## Canis lupus ISG15 – ISG15 ubiquitin like modifier [E2R7R1]

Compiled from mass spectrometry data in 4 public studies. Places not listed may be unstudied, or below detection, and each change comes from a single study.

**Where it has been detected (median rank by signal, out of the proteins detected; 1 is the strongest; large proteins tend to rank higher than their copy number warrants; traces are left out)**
  MDCK cells (Canis lupus familiaris with Influenza A virus)  rank 230 of 1300 (1 study)
  SI-6 cells (Canis lupus familiaris with Influenza A virus)  rank 250 of 1300 (1 study)
  mammary tumor  rank 1400 of 2000 (1 study)

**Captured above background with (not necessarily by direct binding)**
  streptavidin pull-downs of biotinylated proteins from MDCK T23 cells | BirA*-Afadin fusions vs BirA* alone | 110-fold (n=2)
  anti-GFP pull-downs from MDCK-C7 cells expressing tagged human claudins or GFP | claudin 10b pull-down vs GFP alone | 4.8-fold (n=4)